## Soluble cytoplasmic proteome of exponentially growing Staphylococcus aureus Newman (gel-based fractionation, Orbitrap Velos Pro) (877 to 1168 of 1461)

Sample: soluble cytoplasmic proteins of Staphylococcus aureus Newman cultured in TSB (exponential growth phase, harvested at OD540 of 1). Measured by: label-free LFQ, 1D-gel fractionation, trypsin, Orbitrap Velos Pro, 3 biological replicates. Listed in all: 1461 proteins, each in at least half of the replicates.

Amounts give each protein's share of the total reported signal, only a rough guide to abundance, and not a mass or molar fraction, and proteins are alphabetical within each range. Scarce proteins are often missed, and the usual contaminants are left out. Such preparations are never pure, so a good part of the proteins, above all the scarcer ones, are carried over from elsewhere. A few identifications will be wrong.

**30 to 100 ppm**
- gi|151220215 (recombination protein F)
- gi|151220240 (metallo-beta-lactamase superfamily protein)
- gi|151220271 (siderophore compound ABC transporter binding protein)
- gi|151220308 (capsular polysaccharide synthesis enzyme CapB)
- gi|151220322 (capsular polysaccharide biosynthesis protein CapP)
- gi|151220323 (heme-degrading monooxygenase IsdI)
- gi|151220328 (hypothetical protein NWMN_0116)
- gi|151220332 (hypothetical protein NWMN_0120)
- gi|151220335 (hypothetical protein NWMN_0123)
- gi|151220345 (glucose-specific PTS transporter protein IIABC component)
- gi|151220351 (type-I restriction-modification system restriction endonuclease subunit)
- gi|151220355 (oligopeptide ABC transporter ATP-binding protein)
- gi|151220369 (hypothetical protein NWMN_0157)
- gi|151220371 (DNA-binding response regulator AraC family protein)
- gi|151220374 (formate acetyltransferase)
- gi|151220377 (hypothetical protein NWMN_0165)
- gi|151220385 (ABC transporter substrate-binding protein)
- gi|151220400 (hypothetical protein NWMN_0188)
- gi|151220402 (hypothetical protein NWMN_0190)
- gi|151220418 (hypothetical protein NWMN_0206)
- gi|151220462 (ABC transporter permease)
- gi|151220463 (ABC transporter ATP-binding protein)
- gi|151220471 (hypothetical protein NWMN_0259)
- gi|151220472 (N-acetylmannosamine-6-phosphate 2-epimerase)
- gi|151220527 (NADH-dependent flavin oxidoreductase Oye family protein)
- gi|151220530 (hypothetical protein NWMN_0318)
- gi|151220538 (MarR family regulatory protein)
- gi|151220543 (luciferase-like monooxygenase)
- gi|151220547 (hypothetical protein NWMN_0335)
- gi|151220559 (hypothetical protein NWMN_0347)
- gi|151220579 (phosphoglycerate mutase family protein)
- gi|151220588 (hypothetical protein NWMN_0376)
- gi|151220625 (hypothetical protein NWMN_0413)
- gi|151220632 (hypothetical protein NWMN_0420)
- gi|151220643 (MutT domain-containing protein)
- gi|151220648 (glutamate synthase, large subunit)
- gi|151220649 (glutamate synthase subunit beta)
- gi|151220651 (alpha,alpha-phosphotrehalase)
- gi|151220656 (recombination protein RecR)
- gi|151220659 (hypothetical protein NWMN_0447)
- gi|151220660 (DNA polymerase III delta subunit)
- gi|151220661 (hypothetical protein NWMN_0449)
- gi|151220664 (hypothetical protein NWMN_0452)
- gi|151220668 (dimethyladenosine transferase)
- gi|151220670 (4-diphosphocytidyl-2-C-methyl-D-erythritol kinase)
- gi|151220683 (hypothetical protein NWMN_0471)
- gi|151220689 (dihydroneopterin aldolase)
- gi|151220696 (transcriptional regulator CtsR)
- gi|151220698 (ATP:guanido phosphotransferase)
- gi|151220705 (hypothetical protein NWMN_0493)
- gi|151220707 (hypothetical protein NWMN_0495)
- gi|151220732 (hypothetical protein NWMN_0520)
- gi|151220751 (acetyl-CoA C-acetyltransferase VraB)
- gi|151220761 (hypothetical protein NWMN_0549)
- gi|151220764 (lipoate-protein ligase A protein)
- gi|151220767 (phosphomevalonate kinase)
- gi|151220770 (hypothetical protein NWMN_0558)
- gi|151220771 (hypothetical protein NWMN_0559)
- gi|151220785 (hypothetical protein NWMN_0573)
- gi|151220788 (hypothetical protein NWMN_0576)
- gi|151220793 (iron compound ABC transporter iron compound-binding protein)
- gi|151220795 (hypothetical protein NWMN_0583)
- gi|151220799 (hypothetical protein NWMN_0587)
- gi|151220842 (ABC transporter ATP-binding protein VraF)
- gi|151220852 (hypothetical protein NWMN_0640)
- gi|151220862 (hypothetical protein NWMN_0650)
- gi|151220864 (undecaprenyl pyrophosphate phosphatase)
- gi|151220872 (hypothetical protein NWMN_0660)
- gi|151220875 (hypothetical protein NWMN_0663)
- gi|151220878 (hypothetical protein NWMN_0666)
- gi|151220883 (hypothetical protein NWMN_0671)
- gi|151220886 (sensor histidine kinase SaeS)
- gi|151220900 (ABC transporter ATP-binding protein)
- gi|151220905 (hypothetical protein NWMN_0693)
- gi|151220907 (hypothetical protein NWMN_0695)
- gi|151220917 (ferrichrome ABC transporter lipoprotein)
- gi|151220918 (hypothetical protein NWMN_0706)
- gi|151220937 (hypothetical protein NWMN_0725)
- gi|151220938 (excinuclease ABC subunit B)
- gi|151220939 (excinuclease ABC subunit A)
- gi|151220947 (hypothetical protein NWMN_0735)
- gi|151220952 (glycolytic operon regulator)
- gi|151220968 (clumping factor A)
- gi|151220970 (extracellular matrix and plasma binding protein)
- gi|151220984 (3-dehydroquinate dehydratase)
- gi|151221005 (hypothetical protein NWMN_0793)
- gi|151221011 (hypothetical protein NWMN_0799)
- gi|151221019 (hypothetical protein NWMN_0807)
- gi|151221037 (hypothetical protein NWMN_0825)
- gi|151221038 (NADH-dependent flavin oxidoreductase)
- gi|151221044 (argininosuccinate synthase)
- gi|151221050 (exonuclease RexA)
- gi|151221088 (GTP pyrophosphokinase)
- gi|151221091 (magnesium transporter)
- gi|151221094 (hypothetical protein NWMN_0882)
- gi|151221099 (diacylglycerol glucosyltransferase)
- gi|151221109 (lipoate-protein ligase A)
- gi|151221122 (hypothetical protein NWMN_0910)
- gi|151221123 (1,4-dihydroxy-2-naphthoate octaprenyltransferase)
- gi|151221126 (hypothetical protein NWMN_0914)
- gi|151221177 (spermidine/putrescine ABC transporter ATP-binding protein)
- gi|151221183 (manganese transport protein MntH)
- gi|151221185 (inositol-1-monophosphatase family protein)
- gi|151221202 (hypothetical protein NWMN_0990)
- gi|151221204 (integrase)
- gi|151221268 (recombination and DNA strand exchange inhibitor protein)
- gi|151221276 (nucleoside-triphosphatase)
- gi|151221286 (hypothetical protein NWMN_1074)
- gi|151221306 (cell division protein FtsQ)
- gi|151221309 (hypothetical protein NWMN_1097)
- gi|151221312 (hypothetical protein NWMN_1100)
- gi|151221343 (hypothetical protein NWMN_1131)
- gi|151221350 (fatty acid biosynthesis transcriptional regulator)
- gi|151221366 (ribonuclease HII)
- gi|151221372 (DNA topoisomerase I)
- gi|151221384 (hypothetical protein NWMN_1172)
- gi|151221386 (DNA polymerase III PolC)
- gi|151221401 (hypothetical protein NWMN_1189)
- gi|151221412 (hypothetical protein NWMN_1200)
- gi|151221423 (tRNA delta(2)-isopentenylpyrophosphate transferase)
- gi|151221428 (glutamine synthetase repressor)
- gi|151221442 (phospholipase)
- gi|151221448 (thermonuclease)
- gi|151221463 (LexA repressor)
- gi|151221465 (hypothetical protein NWMN_1253)
- gi|151221472 (large-conductance mechanosensitive channel)
- gi|151221473 (glycine betaine transporter 1)
- gi|151221479 (DNA topoisomerase IV subunit B)
- gi|151221480 (DNA topoisomerase IV subunit A)
- gi|151221482 (transcription antiterminator)
- gi|151221486 (peptide methionine sulfoxide reductase regulator)
- gi|151221491 (anthranilate synthase component I)
- gi|151221496 (tryptophan synthase subunit beta)
- gi|151221497 (tryptophan synthase subunit alpha)
- gi|151221501 (hypothetical protein NWMN_1289)
- gi|151221519 (dihydrodipicolinate reductase)
- gi|151221520 (tetrahydrodipicolinate acetyltransferase)
- gi|151221526 (hypothetical protein NWMN_1314)
- gi|151221543 (acetyltransferase, GNAT family protein)
- gi|151221553 (hypothetical protein NWMN_1341)
- gi|151221560 (threonine dehydratase)
- gi|151221563 (hypothetical protein NWMN_1351)
- gi|151221572 (Holliday junction-specific endonuclease)
- gi|151221575 (hypothetical protein NWMN_1363)
- gi|151221576 (DNA replication protein DnaD)
- gi|151221578 (DnaQ family exonuclease)
- gi|151221580 (tRNA CCA-pyrophosphorylase)
- gi|151221588 (3-dehydroquinate synthase)
- gi|151221601 (elastin binding protein)
- gi|151221617 (integrase/recombinase XerD)
- gi|151221626 (alpha-D-1,4-glucosidase)
- gi|151221627 (maltose operon transcriptional repressor)
- gi|151221671 (ABC transporter ATP-binding protein)
- gi|151221694 (chaperone protein DnaJ)
- gi|151221708 (nicotinate (nicotinamide) nucleotide adenylyltransferase)
- gi|151221711 (GTP-binding protein YqeH)
- gi|151221712 (HAD superfamily hydrolase)
- gi|151221718 (LamB/YcsF family protein)
- gi|151221719 (acetyl-CoA biotin carboxylase)
- gi|151221730 (hypothetical protein NWMN_1518)
- gi|151221737 (luciferase family protein)
- gi|151221741 (recombination factor protein RarA)
- gi|151221769 (folylpolyglutamate synthase)
- gi|151221789 (primosomal protein DnaI)
- gi|151221798 (alkaline phosphatase synthesis transcriptional regulatory protein)
- gi|151221814 (proline dipeptidase-like protein)
- gi|151221826 (glycerophosphoryl diester phosphodiesterase)
- gi|151221838 (acetyl-CoA synthetase)
- gi|151221848 (hypothetical protein NWMN_1636)
- gi|151221858 (ribosomal small subunit pseudouridine synthase A)
- gi|151221860 (hypothetical protein NWMN_1648)
- gi|151221862 (hypothetical protein NWMN_1650)
- gi|151221865 (hypothetical protein NWMN_1653)
- gi|151221869 (hypothetical protein NWMN_1657)
- gi|151221873 (riboflavin synthase subunit alpha)
- gi|151221874 (riboflavin biosynthesis protein RibD)
- gi|151221891 (hypothetical protein NWMN_1679)
- gi|151221897 (o-succinylbenzoic acid synthetase)
- gi|151221923 (lantibiotic immunity protein F)
- gi|151221936 (ferrochelatase)
- gi|151221940 (hypothetical protein NWMN_1728)
- gi|151221971 (hypothetical protein NWMN_1759)
- gi|151221978 (glycosyltransferase)
- gi|151222047 (RNA methyltransferase TrmA family protein)
- gi|151222053 (CamS sex pheromone cAM373 precursor)
- gi|151222059 (staphopain thiol proteinase)
- gi|151222065 (prephenate dehydratase)
- gi|151222074 (hypothetical protein NWMN_1862)
- gi|151222077 (hypothetical protein NWMN_1865)
- gi|151222081 (ABC transporter ATP-binding protein)
- gi|151222082 (GntR family regulatory protein)
- gi|151222088 (complement inhibitor SCIN)
- gi|151222089 (chemotaxis-inhibiting protein CHIPS)
- gi|151222135 (hypothetical protein NWMN_1923)
- gi|151222136 (hypothetical protein NWMN_1924)
- gi|151222139 (leukocidin/hemolysin toxin subunit F)
- gi|151222154 (hydrolase)
- gi|151222159 (hypothetical protein NWMN_1947)
- gi|151222168 (putative DNA-binding/iron metalloprotein/AP endonuclease)
- gi|151222204 (cardiolipin synthetase)
- gi|151222205 (hypothetical protein NWMN_1993)
- gi|151222207 (thiamine-phosphate pyrophosphorylase)
- gi|151222223 (F0F1 ATP synthase subunit B)
- gi|151222227 (UDP-GlcNAc 2-epimerase)
- gi|151222236 (50S ribosomal protein L31 type B)
- gi|151222239 (hypothetical protein NWMN_2027)
- gi|151222248 (hypothetical protein NWMN_2036)
- gi|151222270 (transcriptional antiterminator BglG family protein)
- gi|151222276 (hypothetical protein NWMN_2064)
- gi|151222277 (arginase)
- gi|151222286 (hypothetical protein NWMN_2074)
- gi|151222294 (hypothetical protein NWMN_2082)
- gi|151222302 (hypothetical protein NWMN_2090)
- gi|151222304 (hypothetical protein NWMN_2092)
- gi|151222313 (NAD-dependent deacetylase)
- gi|151222316 (aldo/keto reductase family protein)
- gi|151222327 (hypothetical protein NWMN_2115)
- gi|151222328 (hypothetical protein NWMN_2116)
- gi|151222344 (preprotein translocase subunit SecY)
- gi|151222367 (xanthine/uracil permeases family protein)
- gi|151222369 (GCN5-related N-acetyltransferase)
- gi|151222384 (molybdopterin-guanine dinucleotide biosynthesis protein B)
- gi|151222392 (formate dehydrogenase accessory protein)
- gi|151222422 (formate dehydrogenase-like protein)
- gi|151222423 (cell envelope-related transcriptional attenuator)
- gi|151222429 (phosphosugar-binding transcriptional regulator RpiR family protein)
- gi|151222438 (hypothetical protein NWMN_2226)
- gi|151222447 (formimidoylglutamase)
- gi|151222448 (hypothetical protein NWMN_2236)
- gi|151222450 (hypothetical protein NWMN_2238)
- gi|151222451 (aldose 1-epimerase precursor)
- gi|151222457 (3-methyladenine DNA glycosylase)
- gi|151222464 (hypothetical protein NWMN_2252)
- gi|151222467 (transcriptional regulator TetR family protein)
- gi|151222481 (hypothetical protein NWMN_2269)
- gi|151222483 (acetyltransferase, GNAT family protein)
- gi|151222503 (transcriptional regulator DegU family protein)
- gi|151222514 (acetyltransferase, GNAT family protein)
- gi|151222551 (hypothetical protein NWMN_2339)
- gi|151222559 (glycine betaine/L-proline transport ATP-binding subunit)
- gi|151222562 (para-nitrobenzyl esterase chain A)
- gi|151222565 (ABC transporter ATP-binding protein)
- gi|151222569 (ferredoxin-dependent glutamate synthase)
- gi|151222598 (hypothetical protein NWMN_2386)
- gi|151222626 (fructose-1,6-bisphosphatase)
- gi|151222635 (hydrolase)
- gi|151222638 (sortase)
- gi|151222641 (L-serine dehydratase, iron-sulfur-dependent, alpha subunit)
- gi|151222642 (L-serine dehydratase, iron-sulfur-dependent, beta subunit)
- gi|151222646 (hypothetical protein NWMN_2434)
- gi|151222653 (transcriptional regulator LysR family protein)
- gi|151222671 (D-lactate dehydrogenase)
- gi|151222672 (aminotransferase, class I)
- gi|151222673 (squalene synthase)
- gi|151222679 (O-acetyltransferase OatA)
- gi|151222683 (TetR family regulatory protein)
- gi|151222687 (hypothetical protein NWMN_2475)
- gi|151222700 (dihydroorotate dehydrogenase 2)
- gi|151222702 (hypothetical protein NWMN_2490)
- gi|151222729 (precorrin-2 dehydrogenase)
- gi|151222735 (susceptibility-associated sensor histidine kinase)
- gi|151222741 (clumping factor B precursor)
- gi|151222749 (immunodominant antigen B)
- gi|151222770 (hypothetical protein NWMN_2558)
- gi|151222808 (N-acetyltransferase family protein)
- gi|151222821 (chromosome partioning ParB family protein)

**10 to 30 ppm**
- gi|151220225 (hypothetical protein NWMN_0013)
- gi|151220353 (hypothetical protein NWMN_0141)
- gi|151220506 (phage major head protein)
- gi|151220560 (5-methyltetrahydropteroyltriglutamate--homocysteine S-methyltransferase)
- gi|151220831 (dihydroxyacetone kinase subunit DhaK)
- gi|151221004 (hypothetical protein NWMN_0792)
- gi|151221072 (hypothetical protein NWMN_0860)
- gi|151221085 (hypothetical protein NWMN_0873)
- gi|151221138 (autolysis and methicillin resistant-related protein FmtA)
- gi|151221303 (penicillin-binding protein 1)
- gi|151221417 (DNA mismatch repair protein)
- gi|151221422 (hydrolase)
- gi|151221426 (hypothetical protein NWMN_1214)
- gi|151221693 (ribosomal protein L11 methyltransferase)
- gi|151221722 (hypothetical protein NWMN_1510)
- gi|151221896 (hypothetical protein NWMN_1684)
- gi|151221904 (hypothetical protein NWMN_1692)
- gi|151221933 (hypothetical protein NWMN_1721)
- gi|151221966 (D-isomer specific 2-hydroxyacid dehydrogenase family protein)
- gi|151221975 (ABC transporter ATP-binding protein)
- gi|151222007 (phage transcriptional activator RinA)
- gi|151222026 (phage integrase)
- gi|151222061 (hypothetical protein NWMN_1849)
- gi|151222067 (hypothetical protein NWMN_1855)
- gi|151222546 (hypothetical protein NWMN_2334)
- gi|151222670 (heavy metal-binding protein)